Proteome of the cerebral cortex of 10-day-old control mice (rows 1–398 of 3589)

Cerebral cortex was dissected from 10-day-old mouse pups with one or two intact Pex2 copies, used as controls for Pex2 knockout littermates that lack functional peroxisomes. At this age the cortex is still maturing and is only beginning to myelinate.

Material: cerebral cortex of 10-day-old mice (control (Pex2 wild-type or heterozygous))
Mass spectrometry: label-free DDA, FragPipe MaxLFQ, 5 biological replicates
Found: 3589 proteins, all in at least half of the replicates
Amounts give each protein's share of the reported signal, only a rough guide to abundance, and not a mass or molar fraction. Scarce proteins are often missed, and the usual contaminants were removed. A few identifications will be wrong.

Tuba1a (Tubulin alpha-1A chain): 6%; Tubb2a (Tubulin beta-2A chain): 5%; Actb (Actin, cytoplasmic 1): 4.1%; Tubb5 (Tubulin beta-5 chain): 2.1%; Ywhae (14-3-3 protein epsilon): 1.4%; Hba (Hemoglobin subunit alpha): 1.3%; Calm1 (Calmodulin-1): 1.3%; Tubb4b (Tubulin beta-4B chain): 1.1%; Gapdh (Glyceraldehyde-3-phosphate dehydrogenase): 1.1%; H2bc7 (Histone H2B type 1-F/J/L): 1%; Hbb-b1 (Hemoglobin subunit beta-1): 1%.
H4c1 (Histone H4): 0.98%; Dpysl2 (Dihydropyrimidinase-related protein 2): 0.92%; Ubb (Polyubiquitin-B): 0.75%; Ywhaz (14-3-3 protein zeta/delta): 0.72%; Cfl1 (Cofilin-1): 0.7%; Tuba4a (Tubulin alpha-4A chain): 0.61%; Tubb3 (Tubulin beta-3 chain): 0.6%; Hspa8 (Heat shock cognate 71 kDa protein): 0.55%; Atp1a3 (Sodium/potassium-transporting ATPase subunit alpha-3): 0.55%; H3-5 (Histone H3.3C): 0.53%; Dpysl3 (Dihydropyrimidinase-related protein 3): 0.53%.
Eef1a1 (Elongation factor 1-alpha 1): 0.5%; Uchl1 (Ubiquitin carboxyl-terminal hydrolase isozyme L1): 0.49%; Ppia (Peptidyl-prolyl cis-trans isomerase A): 0.48%; Hsp90aa1 (Heat shock protein HSP 90-alpha): 0.47%; Slc25a4 (ADP/ATP translocase 1): 0.45%; Atp1b1 (Sodium/potassium-transporting ATPase subunit beta-1): 0.43%; Atp5f1b (ATP synthase F(1) complex catalytic subunit beta, mitochondrial): 0.43%; Eno1 (Alpha-enolase): 0.43%; Mapt (Microtubule-associated protein tau): 0.39%; Gnao1 (Guanine nucleotide-binding protein G(o) subunit alpha): 0.38%; Hbb-b2 (Hemoglobin subunit beta-2): 0.38%.
Fabp7 (Fatty acid-binding protein, brain): 0.38%; Gap43 (Neuromodulin): 0.37%; Gnb1 (Guanine nucleotide-binding protein G(I)/G(S)/G(T) subunit beta-1): 0.35%; Ywhag (14-3-3 protein gamma): 0.35%; Pebp1 (Phosphatidylethanolamine-binding protein 1): 0.34%; Ckb (Creatine kinase B-type): 0.33%; H2ac20 (Histone H2A type 2-C): 0.33%; Basp1 (Brain acid soluble protein 1): 0.31%; Camk2b (Calcium/calmodulin-dependent protein kinase type II subunit beta): 0.3%; Atp5f1a (ATP synthase F(1) complex subunit alpha, mitochondrial): 0.29%; Crmp1 (Dihydropyrimidinase-related protein 1): 0.29%.
Mdh2 (Malate dehydrogenase, mitochondrial): 0.28%; Dpysl5 (Dihydropyrimidinase-related protein 5): 0.27%; Stmn1 (Stathmin): 0.26%; Mdh1 (Malate dehydrogenase, cytoplasmic): 0.26%; Ntm (Neurotrimin): 0.25%; Tubb4a (Tubulin beta-4A chain): 0.25%; Arf3 (ADP-ribosylation factor 3): 0.24%; Alb (Albumin): 0.24%; Aldoa (Fructose-bisphosphate aldolase A): 0.24%; Rab1a (Ras-related protein Rab-1A): 0.23%; Pgam1 (Phosphoglycerate mutase 1): 0.21%.
Hsp90ab1 (Heat shock protein HSP 90-beta): 0.21%; Snca (Alpha-synuclein): 0.2%; Ncam1 (Neural cell adhesion molecule 1): 0.2%; Prdx2 (Peroxiredoxin-2): 0.2%; Npm1 (Nucleophosmin): 0.19%; Adprh (ADP-ribosylhydrolase ARH1): 0.19%; Fabp5 (Fatty acid-binding protein 5): 0.19%; Vamp2 (Vesicle-associated membrane protein 2): 0.19%; Vdac1 (Non-selective voltage-gated ion channel VDAC1): 0.18%; Marcks (Myristoylated alanine-rich C-kinase substrate): 0.18%; Gpm6a (Neuronal membrane glycoprotein M6-a): 0.18%.
Rtn1 (Reticulon-1): 0.18%; Ppp2r1a (Serine/threonine-protein phosphatase 2A 65 kDa regulatory subunit A alpha isoform): 0.18%; Pkm (Pyruvate kinase PKM): 0.18%; Mtco2 (Cytochrome c oxidase subunit 2): 0.17%; Dbi (Acyl-CoA-binding protein): 0.17%; Cox5b (Cytochrome c oxidase subunit 5B, mitochondrial): 0.17%; Stxbp1 (Syntaxin-binding protein 1): 0.17%; Tpi1 (Triosephosphate isomerase): 0.16%; Pgk1 (Phosphoglycerate kinase 1): 0.16%; Aldh5a1 (Succinate-semialdehyde dehydrogenase, mitochondrial): 0.16%; Camk2a (Calcium/calmodulin-dependent protein kinase type II subunit alpha): 0.16%.
Cs (Citrate synthase, mitochondrial): 0.15%; Oxct1 (Succinyl-CoA:3-ketoacid coenzyme A transferase 1, mitochondrial): 0.15%; Cox5a (Cytochrome c oxidase subunit 5A, mitochondrial): 0.15%; Gdi2 (Rab GDP dissociation inhibitor beta): 0.15%; Arhgdia (Rho GDP-dissociation inhibitor 1): 0.14%; Ywhah (14-3-3 protein eta): 0.14%; Syp (Synaptophysin): 0.14%; Cltc (Clathrin heavy chain 1): 0.14%; Uba1 (Ubiquitin-like modifier-activating enzyme 1): 0.14%; Rtn3 (Reticulon-3): 0.14%; Ywhaq (14-3-3 protein theta): 0.14%.
Grin2b (Glutamate receptor ionotropic, NMDA 2B): 0.13%; Ldha (L-lactate dehydrogenase A chain): 0.13%; Map2 (Microtubule-associated protein 2): 0.13%; Hnrnpk (Heterogeneous nuclear ribonucleoprotein K): 0.13%; H1-2 (Histone H1.2): 0.13%; Cox4i1 (Cytochrome c oxidase subunit 4 isoform 1, mitochondrial): 0.13%; Thy1 (Thy-1 membrane glycoprotein): 0.13%; Ywhab (14-3-3 protein beta/alpha): 0.12%; Rab3a (Ras-related protein Rab-3A): 0.12%; Tbce (Tubulin-specific chaperone E): 0.12%, found in 3 of 5; Atp6v1a (V-type proton ATPase catalytic subunit A): 0.12%.
Ldhb (L-lactate dehydrogenase B chain): 0.12%; Pfn1 (Profilin-1): 0.12%; Ndufa4 (Cytochrome c oxidase subunit NDUFA4): 0.12%; Cox6c (Cytochrome c oxidase subunit 6C): 0.12%; Marcksl1 (MARCKS-related protein): 0.12%; Txn (Thioredoxin): 0.12%; Gdi1 (Rab GDP dissociation inhibitor alpha): 0.12%; Eno2 (Gamma-enolase): 0.12%; Nme2 (Nucleoside diphosphate kinase B): 0.11%; Aco2 (Aconitate hydratase, mitochondrial): 0.11%; Rplp2 (Large ribosomal subunit protein P2): 0.11%.
Syt1 (Synaptotagmin-1): 0.11%; Prdx1 (Peroxiredoxin-1): 0.11%; Atp6v1e1 (V-type proton ATPase subunit E 1): 0.11%; Vsnl1 (Visinin-like protein 1): 0.11%; Atp5mg (ATP synthase F(0) complex subunit g, mitochondrial): 0.11%; Rpsa (Small ribosomal subunit protein uS2): 0.11%; Hspd1 (60 kDa heat shock protein, mitochondrial): 0.11%; Calr (Calreticulin): 0.11%; Sod1 (Superoxide dismutase [Cu-Zn]): 0.11%; Slc25a5 (ADP/ATP translocase 2): 0.11%; Ppp3cb (Serine/threonine-protein phosphatase 2B catalytic subunit beta isoform): 0.11%.
Fscn1 (Fascin): 0.11%; Slc1a2 (Excitatory amino acid transporter 2): 0.11%; Psmb5 (Proteasome subunit beta type-5): 0.11%; Syn1 (Synapsin-1): 0.11%; Hnrnpd (Heterogeneous nuclear ribonucleoprotein D0): 0.1%; Nme1 (Nucleoside diphosphate kinase A): 0.1%; Map1b (Microtubule-associated protein 1B): 0.1%; Tkt (Transketolase): 0.099%; Abce1 (ATP-binding cassette sub-family E member 1): 0.098%; Vcp (Transitional endoplasmic reticulum ATPase): 0.098%; Sumo2 (Small ubiquitin-related modifier 2): 0.097%.
Ptprz1 (Receptor-type tyrosine-protein phosphatase zeta): 0.097%; Sncb (Beta-synuclein): 0.097%; Atp1a1 (Sodium/potassium-transporting ATPase subunit alpha-1): 0.096%; Cplx1 (Complexin-1): 0.096%; Pfn2 (Profilin-2): 0.095%; Canx (Calnexin): 0.095%; Atp5po (ATP synthase peripheral stalk subunit OSCP, mitochondrial): 0.095%; Atp5f1c (ATP synthase F(1) complex subunit gamma, mitochondrial): 0.094%; Hnrnpl (Heterogeneous nuclear ribonucleoprotein L): 0.094%; Gpm6b (Neuronal membrane glycoprotein M6-b): 0.094%; Mtatp8 (ATP synthase F(0) complex subunit 8): 0.093%.
H1-4 (Histone H1.4): 0.093%; Glud1 (Glutamate dehydrogenase 1, mitochondrial): 0.093%; Hspe1 (10 kDa heat shock protein, mitochondrial): 0.093%; Eif4a1 (Eukaryotic initiation factor 4A-I): 0.092%; Hnrnpa1 (Heterogeneous nuclear ribonucleoprotein A1): 0.092%; Hnrnpa2b1 (Heterogeneous nuclear ribonucleoproteins A2/B1): 0.091%; Ptms (Parathymosin): 0.091%; Vim (Vimentin): 0.09%; Rack1 (Small ribosomal subunit protein RACK1): 0.09%; Got2 (Aspartate aminotransferase, mitochondrial): 0.09%; Cntn1 (Contactin-1): 0.09%.
Map1lc3a (Microtubule-associated protein 1 light chain 3 alpha): 0.09%; Hnrnph1 (Heterogeneous nuclear ribonucleoprotein H): 0.09%; Syngr3 (Synaptogyrin-3): 0.089%; Fkbp1a (Peptidyl-prolyl cis-trans isomerase FKBP1A): 0.089%; Prdx5 (Peroxiredoxin-5, mitochondrial): 0.089%; Dbn1 (Drebrin): 0.089%; Rac1 (Ras-related C3 botulinum toxin substrate 1): 0.088%; Dnm1 (Dynamin-1): 0.088%; Mtpn (Myotrophin): 0.086%; Sptan1 (Spectrin alpha chain, non-erythrocytic 1): 0.085%; Acat1 (Acetyl-CoA acetyltransferase, mitochondrial): 0.085%.
Sptbn1 (Spectrin beta chain, non-erythrocytic 1): 0.084%; Ube2n (Ubiquitin-conjugating enzyme E2 N): 0.084%; Idh3a (Isocitrate dehydrogenase [NAD] subunit alpha, mitochondrial): 0.084%; Ckmt1 (Creatine kinase U-type, mitochondrial): 0.084%; Hspa5 (Endoplasmic reticulum chaperone BiP): 0.084%; Ap2b1 (AP-2 complex subunit beta): 0.083%; Rpl11 (Large ribosomal subunit protein uL5): 0.082%; Ppp3ca (Protein phosphatase 3 catalytic subunit alpha): 0.081%; Tubb6 (Tubulin beta-6 chain): 0.081%; Snap91 (Clathrin coat assembly protein AP180): 0.08%; Glul (Glutamine synthetase): 0.08%.
Hnrnpa3 (Heterogeneous nuclear ribonucleoprotein A3): 0.08%; Gpi (Glucose-6-phosphate isomerase): 0.079%; Nsf (Vesicle-fusing ATPase): 0.079%; Cycs (Cytochrome c, somatic): 0.079%; Rab2a (Ras-related protein Rab-2A): 0.079%; Pak5 (Serine/threonine-protein kinase PAK 5): 0.078%; Cnrip1 (CB1 cannabinoid receptor-interacting protein 1): 0.078%; Stx1b (Syntaxin-1B): 0.078%; Dpysl4 (Dihydropyrimidinase-related protein 4): 0.078%; Bdh1 (D-beta-hydroxybutyrate dehydrogenase, mitochondrial): 0.077%; Mbp (Myelin basic protein): 0.076%.
Atp2b1 (Plasma membrane calcium-transporting ATPase 1): 0.076%; Eef2 (Elongation factor 2): 0.075%; Vdac2 (Non-selective voltage-gated ion channel VDAC2): 0.075%; Snap25 (Synaptosomal-associated protein 25): 0.075%; Slc1a3 (Excitatory amino acid transporter 1): 0.074%; Dclk1 (Serine/threonine-protein kinase DCLK1): 0.074%; Rplp0 (Large ribosomal subunit protein uL10): 0.074%; Hint1 (Adenosine 5'-monophosphoramidase HINT1): 0.074%; Acot7 (Cytosolic acyl coenzyme A thioester hydrolase): 0.074%; Uqcrc2 (Cytochrome b-c1 complex subunit 2, mitochondrial): 0.073%; Matr3 (Matrin-3): 0.073%.
Dync1h1 (Cytoplasmic dynein 1 heavy chain 1): 0.073%; Capza2 (F-actin-capping protein subunit alpha-2): 0.072%; Rab7a (Ras-related protein Rab-7a): 0.072%; H2ac4 (Histone H2A type 1-B): 0.072%; Klc1 (Kinesin light chain 1): 0.072%; Atp6v1b2 (V-type proton ATPase subunit B, brain isoform): 0.071%; Atp5me (ATP synthase F(0) complex subunit e, mitochondrial): 0.071%; Nptn (Neuroplastin): 0.071%; Hmgb1 (High mobility group protein B1): 0.07%; Hnrnpu (Heterogeneous nuclear ribonucleoprotein U): 0.07%; Rps9 (Small ribosomal subunit protein uS4): 0.07%.
Rpl13 (Large ribosomal subunit protein eL13): 0.069%; Rps25 (Small ribosomal subunit protein eS25): 0.068%; Psmd8 (26S proteasome non-ATPase regulatory subunit 8): 0.068%; Rpl23a (Large ribosomal subunit protein uL23): 0.068%; Ran (GTP-binding nuclear protein Ran): 0.068%; Eef1g (Elongation factor 1-gamma): 0.067%; Mapre2 (Microtubule-associated protein RP/EB family member 2): 0.067%; Rpl27a (Large ribosomal subunit protein uL15): 0.067%; Actr2 (Actin-related protein 2): 0.066%; Dstn (Destrin): 0.066%; Atp5pb (ATP synthase peripheral stalk subunit b, mitochondrial): 0.066%.
Lsamp (Limbic system-associated membrane protein): 0.065%; Cct3 (T-complex protein 1 subunit gamma): 0.065%; Gnaq (Guanine nucleotide-binding protein G(q) subunit alpha): 0.064%; Gstp1 (Glutathione S-transferase P 1): 0.064%; Rpl19 (Large ribosomal subunit protein eL19): 0.064%; H1-5 (Histone H1.5): 0.064%; Hspa4 (Heat shock 70 kDa protein 4): 0.064%; Atp5pf (ATP synthase peripheral stalk subunit F6, mitochondrial): 0.064%; Rab11b (Ras-related protein Rab-11B): 0.064%; Rps6 (Small ribosomal subunit protein eS6): 0.064%; Ube2v2 (Ubiquitin-conjugating enzyme E2 variant 2): 0.064%.
Cct5 (T-complex protein 1 subunit epsilon): 0.063%; Cct4 (T-complex protein 1 subunit delta): 0.063%; Hk1 (Hexokinase-1): 0.063%; Uqcrc1 (Cytochrome b-c1 complex subunit 1, mitochondrial): 0.063%; Atp5f1d (ATP synthase F(1) complex subunit delta, mitochondrial): 0.063%; Lasp1 (LIM and SH3 domain protein 1): 0.063%; Ppp2cb (Serine/threonine-protein phosphatase 2A catalytic subunit beta isoform): 0.062%; Phb1 (Prohibitin 1): 0.062%; Rpl14 (Large ribosomal subunit protein eL14): 0.062%; Cox7a2 (Cytochrome c oxidase subunit 7A2, mitochondrial): 0.062%; Pdia3 (Protein disulfide-isomerase A3): 0.062%.
Camkv (CaM kinase-like vesicle-associated protein): 0.062%; Sh3bgrl3 (SH3 domain-binding glutamic acid-rich-like protein 3): 0.061%; Syn2 (Synapsin-2): 0.061%; Crip2 (Cysteine-rich protein 2): 0.061%; Hsp90b1 (Endoplasmin): 0.061%; Abat (4-aminobutyrate aminotransferase, mitochondrial): 0.061%; Ddx5 (Probable ATP-dependent RNA helicase DDX5): 0.061%; Rps2 (Small ribosomal subunit protein uS5): 0.06%; Prdx6 (Peroxiredoxin-6): 0.06%; Rtn4 (Reticulon-4): 0.059%; Cnot1 (CCR4-NOT transcription complex subunit 1): 0.059%.
Eef1a2 (Elongation factor 1-alpha 2): 0.059%; Cct6a (T-complex protein 1 subunit zeta): 0.059%; Cct2 (T-complex protein 1 subunit beta): 0.059%; Got1 (Aspartate aminotransferase, cytoplasmic): 0.059%; Rps8 (Small ribosomal subunit protein eS8): 0.059%; Cst3 (Cystatin-C): 0.059%; Ddx39b (Spliceosome RNA helicase Ddx39b): 0.058%; Rps20 (Small ribosomal subunit protein uS10): 0.058%; Pgrmc1 (Membrane-associated progesterone receptor component 1): 0.058%; Tpt1 (Translationally-controlled tumor protein): 0.058%; Eif5a (Eukaryotic translation initiation factor 5A-1): 0.057%.
Rpl7 (Large ribosomal subunit protein uL30): 0.057%; Cct8 (T-complex protein 1 subunit theta): 0.057%; Napb (Beta-soluble NSF attachment protein): 0.057%; Idh1 (Isocitrate dehydrogenase [NADP] cytoplasmic): 0.057%; Cox6b1 (Cytochrome c oxidase subunit 6B1): 0.057%; Spag9 (C-Jun-amino-terminal kinase-interacting protein 4): 0.057%; Dag1 (Dystroglycan 1): 0.056%; Tf (Serotransferrin): 0.056%; Selenbp1 (Methanethiol oxidase): 0.056%; Sod2 (Superoxide dismutase [Mn], mitochondrial): 0.056%; Cfl2 (Cofilin-2): 0.056%.
Eef1b (Elongation factor 1-beta): 0.056%; Atp5mf (ATP synthase F(0) complex subunit f, mitochondrial): 0.056%; Actr1a (Alpha-centractin): 0.055%; Rpl12 (Large ribosomal subunit protein uL11): 0.055%; Rpl24 (Large ribosomal subunit protein eL24): 0.054%; Rpl18 (Large ribosomal subunit protein eL18): 0.054%; Pdha1 (Pyruvate dehydrogenase E1 component subunit alpha, somatic form, mitochondrial): 0.054%; Negr1 (Neuronal growth regulator 1): 0.054%; Rap1gds1 (Rap1 GTPase-GDP dissociation stimulator 1): 0.054%; Aldoc (Fructose-bisphosphate aldolase C): 0.054%; Dynll2 (Dynein light chain 2, cytoplasmic): 0.053%.
Atp5pd (ATP synthase peripheral stalk subunit d, mitochondrial): 0.053%; Atp6v0d1 (V-type proton ATPase subunit d 1): 0.053%; Otub1 (Ubiquitin thioesterase OTUB1): 0.053%; Slc25a3 (Solute carrier family 25 member 3): 0.053%; Prkar2b (cAMP-dependent protein kinase type II-beta regulatory subunit): 0.053%; Rps14 (Small ribosomal subunit protein uS11): 0.053%; Slc6a1 (Sodium- and chloride-dependent GABA transporter 1): 0.052%; Rab6a (Ras-related protein Rab-6A): 0.052%; Rala (Ras-related protein Ral-A): 0.052%; Rps3a (Small ribosomal subunit protein eS1): 0.052%; Ncald (Neurocalcin-delta): 0.052%.
Ap2m1 (AP-2 complex subunit mu): 0.052%; Tagln3 (Transgelin-3): 0.052%; Epb41l1 (Band 4.1-like protein 1): 0.052%; Rpl6 (Large ribosomal subunit protein eL6): 0.051%; Dld (Dihydrolipoyl dehydrogenase, mitochondrial): 0.051%; H2az1 (Histone H2A.Z): 0.051%; Gnai2 (Guanine nucleotide-binding protein G(i) subunit alpha-2): 0.051%; Rps27 (Small ribosomal subunit protein eS27): 0.051%; Rps18 (Small ribosomal subunit protein uS13): 0.051%; Ndufs1 (NADH-ubiquinone oxidoreductase 75 kDa subunit, mitochondrial): 0.051%; Septin5 (Septin-5): 0.051%.
Fabp3 (Fatty acid-binding protein, heart): 0.051%; Pdhb (Pyruvate dehydrogenase E1 component subunit beta, mitochondrial): 0.051%; Ap2a2 (AP-2 complex subunit alpha-2): 0.051%; Rpl10a (Large ribosomal subunit protein uL1): 0.05%; Dmwd (Dystrophia myotonica WD repeat-containing protein): 0.05%, found in 4 of 5; Rps3 (Small ribosomal subunit protein uS3): 0.05%; Rpl7a (Large ribosomal subunit protein eL8): 0.05%; Rps4x (Small ribosomal subunit protein eS4): 0.05%; Septin7 (Septin-7): 0.05%; Pafah1b1 (Platelet-activating factor acetylhydrolase IB subunit beta): 0.049%; Mapk1 (Mitogen-activated protein kinase 1): 0.049%.
Sh3gl2 (Endophilin-A1): 0.049%; Park7 (Parkinson disease protein 7 homolog): 0.049%; Rpl29 (Large ribosomal subunit protein eL29): 0.049%; Psmb2 (Proteasome subunit beta type-2): 0.048%; Tcp1 (T-complex protein 1 subunit alpha): 0.048%; Stum (Protein stum homolog): 0.048%, found in 4 of 5; Rpl13a (Large ribosomal subunit protein uL13): 0.048%; Pcbp1 (Poly(rC)-binding protein 1): 0.048%; Crym (Ketimine reductase mu-crystallin): 0.048%; Cd200 (OX-2 membrane glycoprotein): 0.048%; Dnajc5 (DnaJ homolog subfamily C member 5): 0.048%.
Cct7 (T-complex protein 1 subunit eta): 0.048%; Stx1a (Syntaxin-1A): 0.048%; Atp6v0a1 (V-type proton ATPase 116 kDa subunit a 1): 0.047%; Psma5 (Proteasome subunit alpha type-5): 0.047%; Ppa1 (Inorganic pyrophosphatase): 0.047%; Hpca (Neuron-specific calcium-binding protein hippocalcin): 0.047%; Rbmxl1 (RNA binding motif protein, X-linked-like-1): 0.047%; Septin11 (Septin-11): 0.047%; Atg2b (Autophagy-related protein 2 homolog B): 0.047%; Arpc2 (Actin-related protein 2/3 complex subunit 2): 0.047%; Prkacb (cAMP-dependent protein kinase catalytic subunit beta): 0.047%.
Rpl4 (Large ribosomal subunit protein uL4): 0.046%; Ndrg2 (Protein NDRG2): 0.046%; Rpl31 (Large ribosomal subunit protein eL31): 0.046%; Banf1 (Barrier-to-autointegration factor): 0.046%; Wdr1 (WD repeat-containing protein 1): 0.045%; Sfpq (Splicing factor, proline- and glutamine-rich): 0.045%; Arpc5 (Actin-related protein 2/3 complex subunit 5): 0.045%; Hsph1 (Heat shock protein 105 kDa): 0.045%; Rpl26 (Large ribosomal subunit protein uL24): 0.045%; Nefm (Neurofilament medium polypeptide): 0.045%; Pcbp2 (Poly(rC)-binding protein 2): 0.045%.
Cyrib (CYFIP-related Rac1 interactor B): 0.044%; Ak1 (Adenylate kinase isoenzyme 1): 0.044%; Gpd2 (Glycerol-3-phosphate dehydrogenase, mitochondrial): 0.044%; Gfap (Glial fibrillary acidic protein): 0.044%; Naca (Nascent polypeptide-associated complex subunit alpha, muscle-specific form): 0.044%; Ap2a1 (AP-2 complex subunit alpha-1): 0.044%; Ncdn (Neurochondrin): 0.044%; Mtcl3 (Microtubule cross-linking factor 3): 0.044%; Tpm3 (Tropomyosin alpha-3 chain): 0.044%; Pygb (Glycogen phosphorylase, brain form): 0.044%; Gda (Guanine deaminase): 0.044%.
Ppib (Peptidyl-prolyl cis-trans isomerase B): 0.044%; Gnai1 (Guanine nucleotide-binding protein G(i) subunit alpha-1): 0.044%; Dctn2 (Dynactin subunit 2): 0.044%; Rbm3 (RNA-binding protein 3): 0.044%; Scamp5 (Secretory carrier-associated membrane protein 5): 0.043%; Hnrnpab (Heterogeneous nuclear ribonucleoprotein A/B): 0.043%; Ttr (Transthyretin): 0.043%; Hspa2 (Heat shock-related 70 kDa protein 2): 0.043%; Tmsb4x (Thymosin beta-4): 0.043%; Atp2a2 (Sarcoplasmic/endoplasmic reticulum calcium ATPase 2): 0.042%; Vps35 (Vacuolar protein sorting-associated protein 35): 0.042%.
Myh10 (Myosin-10): 0.042%; Rpl34 (Large ribosomal subunit protein eL34): 0.042%; Ftl1 (Ferritin light chain 1): 0.042%; Arpc4 (Actin-related protein 2/3 complex subunit 4): 0.042%; L1cam (Neural cell adhesion molecule L1): 0.042%; Pura (Transcriptional activator protein Pur-alpha): 0.041%; Nono (Non-POU domain-containing octamer-binding protein): 0.041%; Taok1 (Serine/threonine-protein kinase TAO1): 0.041%; Actr3 (Actin-related protein 3): 0.041%; Rpl23 (Large ribosomal subunit protein uL14): 0.041%; Csnk2a1 (Casein kinase II subunit alpha): 0.041%.
Clip2 (CAP-Gly domain-containing linker protein 2): 0.041%; Mtch2 (Mitochondrial carrier homolog 2): 0.041%; Myl6 (Myosin light polypeptide 6): 0.041%; Rps15a (Small ribosomal subunit protein uS8): 0.041%; Rpl15 (Large ribosomal subunit protein eL15): 0.041%; Add1 (Alpha-adducin): 0.041%; Dynlrb1 (Dynein light chain roadblock-type 1): 0.041%; Amph (Amphiphysin): 0.04%; Plcb1 (1-phosphatidylinositol 4,5-bisphosphate phosphodiesterase beta-1): 0.04%; Rps19 (Small ribosomal subunit protein eS19): 0.04%; Map1lc3b (Microtubule-associated protein 1 light chain 3 beta): 0.04%.
Rps17 (Small ribosomal subunit protein eS17): 0.04%; Srsf1 (Serine/arginine-rich splicing factor 1): 0.04%.

Tubulins, tau, collapsin response mediator (CRMP/Dpysl) proteins and GAP43 dominate, reflecting growing neurons. Myelin proteins rank much lower than in hindbrain regions at this age, and hemoglobin chains come from blood in the tissue.